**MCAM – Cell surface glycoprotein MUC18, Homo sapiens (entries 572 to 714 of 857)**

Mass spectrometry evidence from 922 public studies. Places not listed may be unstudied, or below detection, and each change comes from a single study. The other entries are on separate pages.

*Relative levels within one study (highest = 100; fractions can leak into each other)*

induced pluripotent stem cells 100, HT-29 cells 29, RKO cells 5
embryoid bodies 100, foreskin fibroblasts 74, embryonic stem cells 44
ECRF24 cells 100, ACHN cells 7
SUP-B15 cells cell surface 100, RS4;11 cells cell surface 40, BEL-1 cells cell surface 26, TOM-1 cells cell surface 15, down to REH cells cell surface 1
SH-4 cells 100, A375 cells 25, G-361 cells 20, SK-MEL-3 cells 19, down to RPMI-7951 cells 6
NALM-6 cells 100, RCH-ACV cells 81, SUP-B15 cells 68, ALL-PO cells 63, down to HPB-ALL cells 4
KYSE-270 cells 100, COR-L24 cells 63, TT cells 23, SU.86.86 cells 19
HUVEC 100, iPSC-derived endothelial cells 25, induced pluripotent stem cells 1
fractions of trophectoderm stem cells: extracellular vesicles 100, whole 5
CAL-33 cells 100, HEK293T cells 29, SK-N-AS cells 28
adipocytes 100, white adipose tissue 83, stromal vascular fraction 25
U2OS cells 100, HCT116 cells 15, HEK293T cells 9, RPE1 cells 6
SNU-387 cells 100, PH5CH hepatocytes 95, SNU-182 cells 76, HuH-6 cells 36, down to HLF cells 2
SK-MEL-147 cells 100, SK-MEL-2 cells 89, K562 cells 40, NCI-H1975 cells 35, down to Jurkat cells 4
cancer-associated fibroblasts culture medium 100, colorectal cancer cell lines culture medium 58, lung cancer cell lines culture medium 44, pancreatic cancer cell lines culture medium 27
SNU-387 cells 100, PH5CH cells 94, SNU-182 cells 75, PH5CM-LTb1 cells 62, down to HLF cells 2
NCI-H23 cells culture medium 100, NCI-H1975 cells culture medium 79, NCI-H1437 cells culture medium 28
fractions of blood plasma: depleted of abundant proteins 100
astrocytes 100, GIN8 cells 56, GIN31 cells 39, GIN28 cells 18
astrocytes membranes 100, GIN8 cells membranes 81, GIN31 cells membranes 30, GIN28 cells membranes 22
KURAMOCHI cells 100, CaOV3 cells 81, SK-OV-3 cells 24, NIH:OVCAR-3 cells 24, down to JHOC-5 cells 9
fractions of neural stem cells: nucleus 100, whole 56, cytosol 39
MDA-MB-231 cells 100, BT-549 cells 94, MCF10A cells 4
fractions of HEK293T cells: SEC61b-positive ER membrane vesicles 100, microsomes 72, whole 41
fractions of MDA-MB-231 cells: large extracellular vesicles 100, small extracellular vesicles 49, motile vesicles 30, blebbisomes 29

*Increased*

bone metastatic 786-O BM vs parental 786-O luc [extracellular vesicles from culture supernatant of human 786-O luciferase-expressing renal cell carcinoma cells]: 5x (n=3)
thalidomide-degrader-resistant vs parental [human A1847 ovarian cancer cells]: 1.7x (n=4)
CR-1-31-B (10 nM, 36 h) vs DMSO [human A375 melanoma cells]: 2.1x (n=4)
BRAF-inhibitor-resistant A375R vs parental A375, both DMSO-treated [BRAF-inhibitor-resistant human A375R melanoma cells selected with PLX4032 vs human A375 melanoma cells]: 2.2x (n=4)
3D culture vs 2D adherent culture, control shGFP cells [human A673 Ewing sarcoma cells]: 1.4x (n=3)
doxycycline-induced EWSR1-FLI1 knockdown vs untreated [human A673 Ewing sarcoma cells with doxycycline-inducible EWSR1-FLI1 shRNA]: 2.7x (n=3)
severe calcific aortic stenosis vs non-stenotic controls [aortic valve tissue from human patients]: 3.1x (n=9)
osteogenic induction for 14 days vs growth medium (day 0), mock control cells [human ASC/TERT1 adipose-derived mesenchymal stem cells carrying an empty vector]: quantified only in mock day 14 (n=3)
4 months after COVID-19 vs acute phase [serum from human adults depleted of abundant proteins]: 2.1x (n=16)
BT-549 triple-negative breast cancer cells vs non-tumorigenic MCF-10A cells [human BT-549 breast cancer cells vs human MCF-10A breast epithelial cells]: 25x (n=9)
ancestral SARS-CoV-2 (7 days) vs UV-inactivated ancestral virus [human Calu-3 lung adenocarcinoma cells]: 1.9x (n=3)
ancestral SARS-CoV-2 (7 days) vs not infected [human Calu-3 lung adenocarcinoma cells]: 2x (n=3)
alpha variant SARS-CoV-2 (7 days) vs not infected [human Calu-3 lung adenocarcinoma cells]: 3x (n=3)
hESC-macrophage engraftment vs no macrophages, day 14 [engineered cardiac microtissues from human embryonic stem cell-derived cardiomyocytes and fibroblasts]: 2.4x (n=9)
STBD1 siRNA knockdown vs control siRNA [human clear cell renal cell carcinoma (ccRCC) cell line cells]: 4.3x (n=3)
14 days of differentiation (PBS) vs undifferentiated [human neural stem cells differentiated in culture for 14 days vs human neural stem cells in culture]: 2.3x (n=3)
rosiglitazone vs solvent control [adipocytes differentiated in culture from stromal vascular fraction cells of human subcutaneous adipose tissue]: 2.8x (n=7)
embryoid body differentiation vs undifferentiated stem cells [embryoid bodies differentiated from human H9 embryonic stem cells vs human H9 embryonic stem cells]: 2.3x (n=3)
DAP5 shRNA knockdown vs non-targeting shRNA [human H9 embryonic stem cells grown on Matrigel after passage on mouse feeder fibroblasts]: 3.8x (n=4)
doxycycline-induced EWSR1-FLI1 knockdown vs untreated [human EW-22 Ewing sarcoma cells with doxycycline-inducible EWSR1-FLI1 shRNA]: 1.7x (n=3)
5 µM FRB44 vs untreated [patient-derived GNS166 glioma stem cells cultured as adherent neural stem cell cultures]: 1.8x (n=4)
5 µM FRB56 vs untreated [patient-derived GNS166 glioma stem cells cultured as adherent neural stem cell cultures]: 1.6x (n=4)
USP18 knockout vs wild type, both treated with IFN [human HAP1 cells]: 2.2x (n=3)
IFNα2a vs untreated, in USP18 knockout [human HAP1 cells]: 2.5x (n=3)
NAA30 knockout vs wild type [human HAP1 cells]: 4.7x (n=4)
NAA35 knockout vs wild type [human HAP1 cells]: 4.4x (n=4)
NAA38 knockout vs wild type [human HAP1 cells]: 5.2x (n=4)
gefitinib-resistant HCC827/GR vs parental HCC827 [human HCC827 lung adenocarcinoma cells]: 4.6x (n=3)
MRPS27 knockout vs wild type [human HEK293 cells]: 2.5x (n=4)
MRPS31 knockout vs wild type [human HEK293 cells]: 3.1x (n=4)
ATP5F1B knockout vs wild type [human HEK293 cells]: 2.5x (n=3)
hypoxia (1% O2, 1 week) vs normoxia (21% O2) [human HEK293 wild-type cells]: 2.8x (n=3)
JMJD5 knockout vs wild type [human HepG2 cells]: 1.7x (n=3)
follistatin vs untreated [human embryonic stem cell-derived skeletal muscle myotubes (GENEA016 line) differentiated in culture]: 1.7x (n=3)
IQGAP1 knockout vs parental [human HFE145 gastric epithelial cells]: 4.4x (n=4)
RSL3 vs vehicle (DMSO) [human HT-1080 fibrosarcoma cells]: 1.3x (n=3)
PHLDA1 silencing vs control shRNA [human IMR-32 neuroblastoma cells stably transduced with shRNA lentivirus]: 2x (n=5)
Ngn2-induced neurons (18 days) vs hiPSCs [human hiPSC-derived Ngn2-induced neurons vs human hiPSCs]: 11x (n=2)
day 6 vs day 0 of neuronal differentiation [H9 human embryonic stem cells differentiating into induced neurons by NGN2 induction]: 1.6x (n=2)
9 days of differentiation vs undifferentiated iPSCs [human iPSC-derived NGN2-induced glial-free excitatory neurons (igNeurons) differentiated from iPSCs]: 3.4x (n=3)
day 40 neurons vs undifferentiated iPSCs [human iPSC-derived NGN2-induced glial-free excitatory neurons (igNeurons) differentiated from iPSCs]: 89x (n=3)
iPSC 201B7 vs parental dermal fibroblasts [human induced pluripotent stem cells 201B7 vs human dermal fibroblasts HDF1388 in culture]: 2x (n=3)
pro-fibrotic conditions (no bFGF, higher seeding density) vs control (bFGF) [decellularized extracellular matrix deposited by iPSC-derived cardiac fibroblasts]: 2.8x (n=3)
day 60 vs day 5 of maturation, wild type [human iPSC-derived cardiomyocytes]: 9.1x (n=3)
day 60 vs day 5 of maturation, cTnC D65A mutant [human iPSC-derived cardiomyocytes]: 10x (n=3)
iPSC-derived endothelial cells (day 21) vs undifferentiated iPSCs [human iPSC-derived endothelial cells vs human induced pluripotent stem cells]: 25x (n=3)
passage 0 vs day 17 of differentiation [human induced pluripotent stem cells differentiated into keratinocytes in culture]: 1.7x (n=5)
day 7 of neuronal differentiation vs undifferentiated iPSCs [human KOLF2.1J iPSCs differentiated into neurons in culture]: 2.5x (n=5)
day 28 of neuronal differentiation vs undifferentiated iPSCs [human KOLF2.1J iPSCs differentiated into neurons in culture]: 1.7x (n=5)
day 4 of differentiation vs day 0 iPSCs [human Ff-I01 iPSCs differentiated into hepatocyte-like cells in 2D culture]: 6.7x (n=2)
day 7 of differentiation vs day 0 iPSCs [human Ff-I01 iPSCs differentiated into hepatocyte-like cells in 2D culture]: 3.8x (n=3)
day 9 of differentiation vs day 0 iPSCs [human Ff-I01 iPSCs differentiated into hepatocyte-like cells in 2D culture]: 2.6x (n=3)
chronic BRAF-inhibitor resistant vs parental, both DMSO-treated [human K029A melanoma cells]: 15x (n=3)
imatinib-resistant K562IR vs imatinib-sensitive K562 [exosomes from human K562 chronic myeloid leukemia cells]: quantified only in resistant (n=5)
imatinib-resistant ImR vs parental K562, both drug-free [human K562 chronic myeloid leukemia cells and their imatinib-resistant derivative ImR]: 1.6x (n=4)
50 µM forskolin (24 h) vs ethanol solvent control [human KGN granulosa tumor cells]: 1.7x (n=3)
TGF-β1 (72 h) vs untreated [culture medium of human kidney PDGFRβ+ mesenchymal cells]: 1.4x (n=3)
differentiation day 2 (48 h) vs proliferating myoblasts (day -1) [immortalized human KM155C25 skeletal muscle satellite cells]: 1.6x (n=3)
differentiation day 3 (72 h) vs proliferating myoblasts (day -1) [immortalized human KM155C25 skeletal muscle satellite cells]: 2.8x (n=3)
differentiation day 4 (96 h) vs proliferating myoblasts (day -1) [immortalized human KM155C25 skeletal muscle satellite cells]: 3.2x (n=3)
hepatocellular carcinoma tumor vs adjacent non-tumor tissue [liver tissue from patients with hepatocellular carcinoma]: 4x (n=124)
lymphocyte-rich hepatocellular carcinoma vs adjacent normal tissue [formalin-fixed paraffin-embedded liver tissue from patients with hepatocellular carcinoma]: 2.5x (n=13)
CL1-5 cell line vs CL1-0 cell line [membrane proteins from human lung adenocarcinoma cell lines]: quantified only in CL1-5 (n=3)
transformed M1B26 cells vs MCF10A cells [FACS-sorted green-labelled human M1B26 cells (transformed MCF10A derivative) vs FACS-sorted red-labelled human MCF10A breast epithelial cells]: 2.7x (n=5)
TGF-β1 (10 days) vs untreated [human MCF10A cells]: 2.5x (n=2)
PLXNB2 siRNA knockdown vs control siRNA, both as clusters [human MDA-MB-231 breast cancer cells]: 1.6x (n=3)
cisplatin-resistant vs cisplatin-sensitive [human MDA-MB-231 triple-negative breast cancer cells]: 1.5x (n=3)
palbociclib (7 days) vs DMSO, in serum-containing medium [human MDA-MB-231 breast cancer cells]: 2.2x (n=2)
palbociclib (7 days) vs DMSO, serum-free medium for the last 24 h [human MDA-MB-231 breast cancer cells]: 2.2x (n=3)
palbociclib (7 days) vs DMSO [serum-free culture medium of human MDA-MB-231 breast cancer cells]: 1.6x (n=3)
MDA-MB-231 triple-negative breast cancer cells vs non-tumorigenic MCF-10A cells [human MDA-MB-231 breast cancer cells vs human MCF-10A breast epithelial cells]: 26x (n=9)
wild-type FLI1 overexpression vs empty vector [human MEG-01 megakaryoblastic cells]: 1.9x (n=4)
doxycycline-induced EWSR1-FLI1 knockdown vs untreated [human MHH-ES-1 Ewing sarcoma cells with doxycycline-inducible EWSR1-FLI1 shRNA]: 1.7x (n=3)
PMA (96 h) vs untreated [human MO3.13 oligodendroglial cell line]: 1.8x (n=3)
TGF-beta (24 h) vs unstimulated [human NCI-H1975 lung carcinoma cells]: 2x (n=3)
EZH2 inhibitor vs DMSO [human OCI-Ly18 diffuse large B cell lymphoma cells]: 2x (n=4)
DOT1L inhibitor plus EZH2 inhibitor vs DMSO [human OCI-Ly18 diffuse large B cell lymphoma cells]: 2x (n=4)
wheldone (1 µM, 24 h) vs DMSO [human OVCAR3 ovarian cancer cells]: 1.8x (n=3)
48 h after enzymatic dissociation vs undissociated monolayer [human induced pluripotent stem cell-derived retinal pigment epithelium monolayers]: 1.5x (n=3)
heterozygous USP7 knockout vs wild type, undifferentiated [human SH-SY5Y neuroblastoma cells]: 2x (n=3)
FT671 vs DMSO, undifferentiated [human SH-SY5Y neuroblastoma cells]: 3.4x (n=3)
retinoic acid in 10% FBS for 6 days vs undifferentiated [human SH-SY5Y neuroblastoma cells]: 2.9x (n=3)
retinoic acid then retinoic acid plus TPA in 10% FBS for 6 days vs undifferentiated [human SH-SY5Y neuroblastoma cells]: 1.8x (n=3)
retinoic acid in 3% FBS for 6 days vs undifferentiated [human SH-SY5Y neuroblastoma cells]: 2x (n=3)
retinoic acid then retinoic acid plus TPA in 3% FBS for 6 days vs undifferentiated [human SH-SY5Y neuroblastoma cells]: 1.8x (n=3)
leiomyosarcoma vs undifferentiated pleomorphic sarcoma [formalin-fixed paraffin-embedded soft tissue sarcoma tumours from patients]: 2.3x (n=10)
4 days vs 0 min of differentiation [human pluripotent stem cells differentiating into cerebral organoids]: 1.8x (n=4)
8 days vs 0 min of differentiation [human pluripotent stem cells differentiating into cerebral organoids]: 2.7x (n=4)
MZ1-resistant vs parental [human SUM159 breast cancer cells]: 2.7x (n=4)
chronic vs acute stimulation at day 6 [in vitro stimulated primary human T cells]: 4.2x (n=3)
chronic vs acute stimulation at day 8 [in vitro stimulated primary human T cells]: 11x (n=3)
doxycycline-induced EWSR1-FLI1 knockdown vs untreated [human TC-32 Ewing sarcoma cells with doxycycline-inducible EWSR1-FLI1 shRNA]: 1.5x (n=3)
Sertoli cell only syndrome vs obstructive azoospermia with normal spermatogenesis [formalin-fixed paraffin-embedded testis biopsies from men with azoospermia]: 2.1x (n=9)
temozolomide for 3 days vs untreated [human U251 glioblastoma cells under continuous temozolomide treatment]: 1.8x (n=5)
temozolomide for 6 days vs untreated [human U251 glioblastoma cells under continuous temozolomide treatment]: 1.6x (n=5)
H2O2 (60 min) vs untreated [chromatin fraction of human U2OS cells]: 1.6x (n=4)
reconditioning with whole blood vs decellularized [tissue-engineered human veins]: 2x (n=15)

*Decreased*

2-cell embryo vs germinal vesicle oocyte [human oocytes and preimplantation embryos from clinically discarded material]: 17x (n=2)
adrenocortical tumour vs normal adrenal tissue [adrenal gland tissue from children]: 1.6x (n=32)
COVID-19 patients vs healthy controls [high-abundance-protein-depleted serum from adult humans]: 1.6x (n=7)
prototypic OROV BeAn infection vs mock [brain organoids derived from human induced pluripotent stem cells]: 1.8x (n=3)
triple-negative breast tumor vs matched adjacent non-tumor tissue [surgically resected breast tissue from patients with triple-negative breast cancer]: 8.1x (n=9)
1% blood spike-in vs no blood [cerebrospinal fluid from human donors]: 7.2x (n=4)
primary colorectal cancer tumour vs normal colon tissue [formalin-fixed paraffin-embedded tissue from colorectal cancer patients]: 2.5x (n=16)
primary colorectal carcinoma vs normal adjacent mucosa [colon tissue of patients with metastatic colorectal cancer]: 4.3x (n=4)
colorectal cancer tumor vs adjacent normal tissue [colon tissue from colorectal cancer patients]: 1.8x (n=45)
colorectal adenocarcinoma vs matched benign colonic mucosa [colorectal adenocarcinoma tissue of colorectal cancer patients vs colonic mucosa of colorectal cancer patients]: 2.2x (n=15)
p62 knockdown vs control shRNA [cultured human cancer cells carrying mutant p53 R273H]: 1.8x (n=2)
p53 and p62 double knockdown vs control shRNA [cultured human cancer cells carrying mutant p53 R273H]: 1.8x (n=2)
covalent PIN1 inhibitor CL41 vs DMSO [cultured human cells]: 1.6x (n=2)
covalent PIN1 inhibitor CL71 vs DMSO [cultured human cells]: 1.5x (n=2)
FBL knockdown vs scrambled control, 96 h [cultured human cells]: 1.8x (n=3)
30 days of differentiation vs undifferentiated stem cells [human neocortex-derived neuroepithelial stem cell cultures]: 10x (n=3)
60 days of differentiation vs undifferentiated stem cells [human neocortex-derived neuroepithelial stem cell cultures]: 30x (n=3)
90 days of differentiation vs undifferentiated stem cells [human neocortex-derived neuroepithelial stem cell cultures]: 82x (n=3)
120 days of differentiation vs undifferentiated stem cells [human neocortex-derived neuroepithelial stem cell cultures]: 25x (n=2)
embryoid body differentiation vs undifferentiated stem cells [embryoid bodies differentiated from human HS980 embryonic stem cells vs human HS980 embryonic stem cells]: 1.6x (n=3)
Q-VD-OPh vs DMSO vehicle [normal human epidermal keratinocytes cultured from neonatal foreskin]: quantified only in DMSO vehicle (n=3)